**POSTN, Periostin, Equus caballus**

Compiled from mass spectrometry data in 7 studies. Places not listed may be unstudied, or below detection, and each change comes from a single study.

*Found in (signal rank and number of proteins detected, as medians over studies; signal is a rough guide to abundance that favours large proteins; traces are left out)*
* common digital extensor tendon; rank 440 of 3800 (1 study)
* dental pulp; rank 290 of 880 (1 study)
* superficial digital flexor tendon; rank 730 of 4600 (1 study)
* right ventricle; rank 850 of 4600 (1 study)
* left ventricle; rank 890 of 4500 (1 study)
* deep digital flexor tendon; rank 940 of 3900 (1 study)
* left atrium; rank 900 of 3500 (2 studies, 600 to 1200)
* right atrium; rank 1200 of 3900 (2 studies, 470 to 1900)
* articular cartilage; rank 1300 of 3000 (1 study)

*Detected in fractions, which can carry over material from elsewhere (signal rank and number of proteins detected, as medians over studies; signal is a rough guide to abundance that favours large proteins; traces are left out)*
* superficial digital flexor tendon, interfascicular matrix; rank 34 of 370 (1 study)
* superficial digital flexor tendon, fascicles; rank 47 of 230 (1 study)

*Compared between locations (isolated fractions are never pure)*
* deep digital flexor tendon vs common digital extensor tendon, in Equus caballus: 2.1× lower (n=19)
* superficial digital flexor tendon vs common digital extensor tendon, in Equus caballus: 1.6× lower (n=19)